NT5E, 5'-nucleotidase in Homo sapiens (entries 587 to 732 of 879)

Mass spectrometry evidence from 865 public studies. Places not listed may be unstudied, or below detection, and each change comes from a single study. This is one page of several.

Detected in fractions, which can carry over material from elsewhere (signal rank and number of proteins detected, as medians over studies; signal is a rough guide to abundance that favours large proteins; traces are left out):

fibroblasts, nucleus (Homo sapiens with Murine respirovirus)	no. 520 of 6600 (1 study)
mesenchymal stromal cells, extracellular vesicles	no. 310 of 2200 (1 study)
SK-OV-3 cells, extracellular vesicles	no. 230 of 1200 (1 study)
fibroblasts, nucleus	no. 560 of 6600 (1 study)
angular gyrus, sarkosyl-insoluble fraction	no. 600 of 7500 (1 study)
plasma cells, cell surface	no. 410 of 3500 (1 study)
PANC-1 cells, culture medium	no. 280 of 1600 (3 studies, 170 to 600)
HUVEC, extracellular matrix deposit	no. 300 of 1700 (1 study)
ascites, extracellular vesicles	no. 400 of 2900 (1 study)
H2228 cells, culture medium	no. 270 of 1300 (1 study)
SK-N-BE(2)-C cells, plasma membrane	no. 540 of 4900 (1 study)
seminal plasma, extracellular vesicles	no. 210 of 720 (1 study)
myeloma plasma cells, cell surface	no. 360 of 2000 (1 study)
breast adipose tissue, extracellular vesicles	no. 380 of 2300 (1 study)
pancreatic cancer cell lines, culture medium	no. 440 of 2900 (2 studies, 65 to 810)
cancer-associated fibroblasts, culture medium	no. 520 of 4100 (1 study)
16HBE14o- cells, extracellular vesicles	no. 290 of 1200 (1 study)
breast cancer bone metastatic cells, Dact1 condensates	no. 280 of 1100 (1 study)
spinal cord, synaptoneurosomes	no. 640 of 5500 (1 study)
MDA-MB-231 cells, mitochondria	no. 390 of 2100 (1 study)
brain microvascular endothelial cells, extracellular vesicles	no. 340 of 1500 (1 study)
HT-29 cells, extracellular vesicles	no. 420 of 2300 (1 study)
HCT116 cells, extracellular vesicles	no. 390 of 1800 (1 study)
DOK cells, migrasomes	no. 440 of 2300 (1 study)
PC-3 cells, extracellular vesicles	no. 490 of 2300 (2 studies, 140 to 850)
RPE1 cells, chromatin	no. 720 of 4600 (1 study)
IMR-90 cells, soluble fraction	no. 930 of 7100 (1 study)
PC-3 cells, membranes	no. 760 of 4600 (1 study)
HBEC34-KT cells, culture medium	no. 840 of 5000 (1 study)
pancreatic ductal adenocarcinoma cells, secretome	no. 660 of 3100 (1 study)
LS1034 cells, culture medium	no. 930 of 5700 (1 study)
MDA-MB-468 cells, culture medium	no. 630 of 2400 (1 study)
EBV B lymphoblastoid cells, cell surface	no. 660 of 2700 (1 study)
dental pulp stem cells, culture medium	no. 620 of 2300 (1 study)
Jurkat cells, extracellular vesicles	no. 820 of 3600 (1 study)
HCT116 cells, cytoplasm	no. 740 of 2700 (1 study)
colorectal cancer cell lines, culture medium	no. 920 of 4100 (1 study)
MDA-MB-231 cells, cytosol	no. 940 of 4200 (1 study)
retina, lysis buffer extract	no. 970 of 4400 (1 study)
angular gyrus, Sarkosyl-soluble fraction	no. 980 of 4000 (1 study)
16HBE14o- cells, microvesicles (Homo sapiens with Mycobacteroides abscessus)	no. 1000 of 4500 (1 study)
lung cancer cell lines, culture medium	no. 1100 of 4100 (1 study)
cerebral cortex, microvessels	no. 1300 of 6100 (1 study)
16HBE14o- cells, microvesicles	no. 1000 of 3800 (1 study)
SW480 cells, culture medium	no. 1200 of 5100 (1 study)
MDA-MB-231 cells, membranes	no. 1200 of 4300 (1 study)
cerebral cortex, synaptoneurosomes	no. 1300 of 5400 (1 study)
foreskin fibroblasts, cytoplasm	no. 1400 of 5900 (1 study)

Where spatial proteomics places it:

plasma membrane	MRC-5 cells, fibroblasts, HFFF2 cells, SGBS adipocytes, SGBS preadipocytes, CFBE41o- cells, A549 cells

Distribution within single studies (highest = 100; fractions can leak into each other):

thyroid cancer cells 100, pancreas cancer cell lines 51, autonomic ganglia cancer cell lines 49, pleura cancer cell lines 42, down to prostate cancer cell lines 4
BT-549 cells 100, HCC1937 cells 22, HCC1954 cells 17, HCC1569 cells 13, down to LCC2 cells 10
HCC1143 cells 100, MDA-MB-157 cells 57, HCC38 cells 47, CAL-51 cells 47, down to T47D cells 17
MDA-MB-231 cells 100, BT-549 cells 94, MDA-MB-468 cells 79, HCC1937 cells 31, down to HCC1599 cells 22
hepatic stellate cells 100, liver sinusoidal endothelial cells 57, Kupffer cells 18, hepatocytes 5
foreskin fibroblasts 100, induced pluripotent stem cells 9, embryoid bodies 8
foreskin fibroblasts 100, embryoid bodies 11, embryonic stem cells 10
foreskin fibroblasts 100, embryoid bodies 12, embryonic stem cells 11
Caki-2 cells 100, Caki-1 cells 67, ACHN cells 28, ECRF24 cells 11
RS4;11 cells cell surface 100, TOM-1 cells cell surface 74, KOPN-8 cells cell surface 33, REH cells cell surface 11, down to SUP-B15 cells cell surface 1
adipose-derived mesenchymal stromal cells extracellular vesicles 100, dermal fibroblasts extracellular vesicles 56, dermal fibroblasts culture medium 1
RPMI-7951 cells 100, A375 cells 16, SK-MEL-3 cells 14, G-361 cells 9, down to SK-MEL-1 cells 5
COG-LL-402h cells 100, TMD5 cells 49, COG-LL-319h cells 41, MHH-CALL-3 cells 38, down to MOLT-4 cells 6
MDA-MB-231 cells extracellular vesicles 100, MCF7 cells extracellular vesicles 12, ZR-75 cells extracellular vesicles 2, MDA-MB-453 cells extracellular vesicles 1
SU.86.86 cells 100, KYSE-270 cells 1
AsPC-1 cells 100, Hs 766T cells 65, PL45 cells 21, MIA PaCa-2 cells 14
foreskin fibroblasts 100, 2102Ep cells 14
PNT2 cells membranes 100, Caco-2 cells membranes 20, SK-BR-3 cells membranes 4
fractions of trophectoderm stem cells: extracellular vesicles 100, nanovesicles 8, whole 5
SK-N-AS cells 100, CAL-33 cells 62, Jurkat cells 3, HEK293T cells 3
stromal vascular fraction 100, white adipose tissue 38
RPE1 cells 100, HCT116 cells 7, U2OS cells 2, HEK293T cells 1
SNU-387 cells 100, HLF cells 12, HuH-1 cells 9, HLE cells 7, down to SNU-182 cells 1
BLM cells 100, NCI-H2030 cells 67, SK-MEL-2 cells 50, A431 cells 47, down to MCF7 cells 6
cancer-associated fibroblasts culture medium 100, pancreatic cancer cell lines culture medium 68, colorectal cancer cell lines culture medium 61, lung cancer cell lines culture medium 52
Panc 10.05 cells 100, AsPC-1 cells 100, SW1990 cells 89, MIA PaCa-2 cells 52, down to HPAC cells 25
HepG2 cells 100, GAMG cells 60, A549 cells 8, U2OS cells 2, down to HEK293 cells 1
NCI-H1975 cells culture medium 100, NCI-H1437 cells culture medium 16, NCI-H23 cells culture medium 10
GIN31 cells 100, astrocytes 17, GIN28 cells 7, GIN8 cells 4
GIN31 cells membranes 100, astrocytes membranes 31, GIN28 cells membranes 12, GIN8 cells membranes 7
ES-2 cells 100, CaOV3 cells 33, KURAMOCHI cells 18, SK-OV-3 cells 18, down to JHOC-5 cells 10
fractions of DiFi cells: extracellular vesicles 100, heavy extracellular vesicles 33
MCF-12F cells mitochondria 100, MDA-MB-231 cells mitochondria 41, T47D cells mitochondria 13

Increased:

human 143B osteosarcoma cells; ZDHHC9 knockdown vs control shRNA: 2.3× (n=3)
human A1847 ovarian cancer cells; dBET6-resistant vs parental: 5.2× (n=4)
human A1847 ovarian cancer cells; thalidomide-degrader-resistant vs parental: 4× (n=4)
human A375 melanoma cells; CR-1-31-B (10 nM, 36 h) vs DMSO: 2.2× (n=4)
BRAF-inhibitor-resistant human A375R melanoma cells selected with PLX4032 vs human A375 melanoma cells; BRAF-inhibitor-resistant A375R vs parental A375, both DMSO-treated: 1.8× (n=4)
human A549 lung epithelial cells carrying an ISG15-promoter Renilla reporter (AIR cells); IFN-beta deltaS13 10x vs mock: 1.6× (n=3)
human A549 lung carcinoma cells; PRDX6 knockdown vs control siRNA, both with 4 Gy ionizing radiation: 1.8× (n=3)
human A673 Ewing sarcoma cells with doxycycline-inducible EWSR1-FLI1 shRNA; doxycycline-induced EWSR1-FLI1 knockdown vs untreated: 5.2× (n=3)
primary human alveolar type 2 epithelial cells cultured in decellularized human lung slices (newly synthesized proteins); TGF-β1 (2 ng/ml, days 7-13) vs untreated, both at day 13: 3.2× (n=4)
human acute myeloid leukaemia cells; TGS1 knockdown vs control shRNA: 2× (n=3)
extracellular vesicles from conditioned medium of human bone marrow mesenchymal stromal cells vs extracellular vesicles prepared from unconditioned platelet lysate-supplemented culture medium; active MSC-EV preparations vs platelet lysate EV control: 4.3× (n=3)
human Caki-1 clear cell renal carcinoma cells; ERRα shRNA knockdown vs control shRNA: 1.7× (n=3)
human Calu-3 lung adenocarcinoma cells; ancestral SARS-CoV-2 (7 days) vs UV-inactivated ancestral virus: 1.3× (n=3)
human Calu-3 lung adenocarcinoma cells; ancestral SARS-CoV-2 (7 days) vs not infected: 1.3× (n=3)
human Calu-3 lung adenocarcinoma cells; alpha variant SARS-CoV-2 (7 days) vs not infected: 1.4× (n=3)
colon mucosa from surgical resections of humans; inflamed Crohn's disease vs non-IBD control: 2.3× (n=8)
colorectal carcinoma tissue vs colorectal adenoma tissue; colorectal cancer vs adenoma: 2.2× (n=30)
human CRL-1620 brain cancer cells; Plasmax vs DMEM culture medium: 1.8× (n=3)
cultured human cells; FBL knockdown vs scrambled control, 48 h: 1.4× (n=3)
cultured human cells; FBL knockdown vs scrambled control, 96 h: 1.6× (n=3)
primary normal human epidermal keratinocytes (NHEK) expanded in culture; UVA irradiation (7 days) vs unirradiated: 1.5× (n=3)
human EW-1 Ewing sarcoma cells with doxycycline-inducible EWSR1-FLI1 shRNA; doxycycline-induced EWSR1-FLI1 knockdown vs untreated: 2.5× (n=3)
frontal cortex tissue homogenates from human donors; Alzheimer's disease (Braak 4-6) vs non-demented controls (Braak 0-3): 1.8× (n=30)
conditioned medium of patient-derived human glioblastoma cell lines MGG4, MGG6 and MGG8; differentiated glioma cells vs glioma stem-like cells: quantified only in differentiated cells (n=3)
human GSC456 glioblastoma stem cells; YRDC knockdown vs control knockdown, both in high threonine medium: 2.8× (n=4)
human Hap1 cells; chloroquine vs untreated: 4.9× (n=2)
human HEK293 cells; ATP5F1B knockout vs wild type: quantified only in ATP5F1B KO (n=3)
human Hep3B hepatoma cells with endogenous PNPLA3 (HiBiT-tagged); PNPLA3-I148M vs wild-type PNPLA3: 1.5× (n=8)
human Hep3B hepatoma cells with endogenous PNPLA3 (HiBiT-tagged); PNPLA3-I148M vs wild-type PNPLA3, both treated with oleic acid for 16 h: 1.6× (n=8)
3D spheroids of primary human hepatocytes; serum-free substitute vs fetal bovine serum at seeding, 1 week culture: 1.5× (n=4)
3D spheroids of primary human hepatocytes; serum-free substitute vs fetal bovine serum at seeding, 2 weeks culture: 1.6× (n=4)
3D spheroids of primary human hepatocytes; serum-free substitute vs fetal bovine serum at seeding, 3 weeks culture: 1.6× (n=4)
human HepG2 cells; JMJD5 knockout vs wild type: 1.6× (n=3)
human HepG2 cells; simvastatin (25 µM, 48 h) vs vehicle control: 5.5× (n=3, technical repeats)
human HFF-1 foreskin fibroblasts; HCMV infection (48 h) vs mock, in wild-type cells: 1.6× (n=4)
human HFF-1 foreskin fibroblasts; HCMV infection (72 h) vs mock, in wild-type cells: 1.6× (n=4)
human HMC3 microglial cells; narciclasine (24 h) vs DMSO: 1.9× (n=3)
human HMC3 microglial cells; Torin2 (24 h) vs DMSO: 1.8× (n=3)
human HT29 colorectal cancer cells; PHD2 and GSTP1 double knockout vs control: 4.6× (n=3)
NP-40-insoluble fraction of human IMR90 lung fibroblasts; replicative senescent vs proliferative: 1.6× (n=4)
NP-40-insoluble fraction of human IMR90 lung fibroblasts; replicative senescent vs proliferative, both ATP-supplemented: 1.5× (n=4)
small extracellular vesicles from the supernatant of human iPSC-derived astrocytes; TNFα and IL-1β stimulation (14 days) vs unstimulated: 2.7× (n=5)
human iPSC-derived endothelial cells vs human induced pluripotent stem cells; iPSC-derived endothelial cells (day 21) vs undifferentiated iPSCs: 2.4× (n=3)
human induced pluripotent stem cells differentiated into keratinocytes in culture; passage 0 vs day 17 of differentiation: 3× (n=5)
human JMSU1 bladder cancer cells; erdafitinib-resistant vs parental: 2.2× (n=3)
human K029A melanoma cells; chronic BRAF-inhibitor resistant vs parental, both DMSO-treated: 14× (n=3)
fresh-frozen tumour tissue from patients with liver or bile duct cancers; hepatocellular carcinoma vs intrahepatic cholangiocarcinoma on normal liver: 3.6× (n=6)
membrane proteins from human lung adenocarcinoma cell lines; CL1-5 cell line vs CL1-0 cell line: quantified only in CL1-5 (n=3)
human MCF10A cells; TGF-β1 (10 days) vs untreated: 2.1× (n=2)
FACS-sorted red-labelled human MCF10A breast epithelial cells; coculture with M1B26 cells (bulk red cells) vs MCF10A cells alone: 1.8× (n=5)
human MDA-MB-231 breast cancer cells; palbociclib (7 days) vs DMSO, in serum-containing medium: 1.7× (n=2)
human MDA-MB-231 breast cancer cells; palbociclib (7 days) vs DMSO, serum-free medium for the last 24 h: 1.6× (n=3)
human MDA-MB-231 breast cancer cells vs human MCF-10A breast epithelial cells; MDA-MB-231 triple-negative breast cancer cells vs non-tumorigenic MCF-10A cells: 1.7× (n=9)
human MHH-ES-1 Ewing sarcoma cells with doxycycline-inducible EWSR1-FLI1 shRNA; doxycycline-induced EWSR1-FLI1 knockdown vs untreated: 1.7× (n=3)
human OCI-Ly18 diffuse large B cell lymphoma cells; DOT1L inhibitor plus EZH2 inhibitor vs DMSO: quantified only in Combination (n=4)
human PC3 prostate cancer cells vs human RWPE-1 benign prostate epithelial cells; PC3 prostate cancer cells vs benign RWPE-1 cells, both in MEM: quantified only in PC3 (n=3)
human RD-ES Ewing sarcoma cells with doxycycline-inducible EWSR1-FLI1 shRNA; doxycycline-induced EWSR1-FLI1 knockdown vs untreated: 4.8× (n=3)
human induced pluripotent stem cell-derived retinal pigment epithelium monolayers; 48 h after enzymatic dissociation vs undissociated monolayer: 1.5× (n=3)
in vitro differentiated human SGBS adipocytes; 10 µM TBBPA vs DMSO (8 days): 2.4× (n=4)
human SH-SY5Y neuroblastoma cells; differentiated vs undifferentiated, wild type: 2.6× (n=3)
human SH-SY5Y neuroblastoma cells; retinoic acid in 10% FBS for 6 days vs undifferentiated: 2.1× (n=3)
human SK-MEL-239 BRAF V600E melanoma cells; KSR1 knockout vs parental: 3.9× (n=3)
human SUM159 breast cancer cells; MZ1-resistant vs parental: 2.7× (n=4)